## MTC5 (Maintenance of telomere capping protein 5) in Saccharomyces cerevisiae [Q03897]

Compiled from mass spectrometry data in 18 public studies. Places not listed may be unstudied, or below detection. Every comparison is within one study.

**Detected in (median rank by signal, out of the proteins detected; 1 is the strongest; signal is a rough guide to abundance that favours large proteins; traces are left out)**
- cultured cells  no. 2500 of 4100 (9 studies, middle half 1400 to 2600)

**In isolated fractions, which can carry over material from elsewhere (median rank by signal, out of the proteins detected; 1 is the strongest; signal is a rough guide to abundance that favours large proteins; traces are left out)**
- cultured cells, chromatin  no. 1100 of 4000 (1 study)

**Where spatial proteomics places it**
- vacuole  yeast cells

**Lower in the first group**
- Saccharomyces cerevisiae BY4741 cells | 2 h glycerol at 37°C vs glucose, wild type | 1.5x (n=4)
- Saccharomyces cerevisiae W303-derived yeast cells | atg13 pho81 double deletion vs wild type, both under nitrogen starvation | quantified only in WT N-starved (n=3)
- clarified lysate of Saccharomyces cerevisiae BY4742 cells from log-phase culture | desiccated and rehydrated soluble fraction vs total lysate | 2x (n=3)

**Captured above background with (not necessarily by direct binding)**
- GFP-Trap pull-downs from baker's yeast cells | Pwp2-GFP pull-down vs GFP alone, both with b2-DHFR clogger induced | quantified only in Pwp2 clogger (n=4)
- GFP-Trap pull-downs from baker's yeast cells | Utp18-GFP pull-down vs GFP alone, both with empty vector | quantified only in Utp18 ev (n=4)
- GFP-Trap pull-downs from baker's yeast cells | Utp18-GFP pull-down vs GFP alone, both with b2-DHFR clogger induced | quantified only in Utp18 clogger (n=4)
- anti-EWSR1 immunoprecipitates from Saccharomyces cerevisiae cells | EWS::FLI1-expressing cells vs empty plasmid cells, anti-EWSR1 pull-down | 2.7x (n=3)

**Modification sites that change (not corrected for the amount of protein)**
- S414 phosphorylation (Q03897): Saccharomyces cerevisiae cells grown in synthetic dextrose complete medium | rapamycin for 1 h vs untreated, in npr1 deletion cells | 3.5x lower (n=3)
- S414 phosphorylation (Q03897): Saccharomyces cerevisiae wild-type cells grown in synthetic dextrose complete medium | nitrogen starvation vs exponential growth, wild type | 2.1x lower (n=6)
- S417 phosphorylation (Q03897): Saccharomyces cerevisiae cells grown in SD medium | 8 days of starvation vs exponential growth, both untreated | quantified only in day 8 untreated (n=3)
- S922 phosphorylation (Q03897): Saccharomyces cerevisiae wild-type cells grown in synthetic dextrose complete medium | nitrogen starvation vs exponential growth, wild type | 1.6x lower (n=6)
- S927 phosphorylation (Q03897): Saccharomyces cerevisiae BY4741 cells | starvation vs exponential growth | 2.2x lower (n=2)
- S928 phosphorylation (Q03897): Saccharomyces cerevisiae BY4741 cells | starvation vs exponential growth | 2.3x lower (n=2)
- S954 phosphorylation (Q03897): Saccharomyces cerevisiae cells grown in SD medium | 8 days of starvation vs exponential growth, both untreated | quantified only in day 8 untreated (n=3)
- S988 phosphorylation (Q03897): Saccharomyces cerevisiae cells grown in SD medium | 8 days of starvation vs exponential growth, both untreated | quantified only in day 8 untreated (n=3)
- T929 phosphorylation (Q03897): Saccharomyces cerevisiae cells grown in SD medium | PKA inhibitor vs untreated, under heat shock | 9.6x higher (n=3)
- T929 phosphorylation (Q03897): Saccharomyces cerevisiae wild-type cells grown in synthetic dextrose complete medium | nitrogen starvation vs exponential growth, wild type | 2.3x lower (n=6)
- T929 phosphorylation (Q03897): Saccharomyces cerevisiae BY4741 cells | starvation vs exponential growth | 14x lower (n=2)